**NCU05716, Defective in cullin neddylation protein in Neurospora crassa**

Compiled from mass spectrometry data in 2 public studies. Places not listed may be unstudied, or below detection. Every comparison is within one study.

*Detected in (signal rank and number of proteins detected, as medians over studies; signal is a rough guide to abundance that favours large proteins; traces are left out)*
conidia	#1500 of 3600 (1 study)
mycelium	#1700 of 3600 (1 study)
cultured cells	#2000 of 3600 (1 study)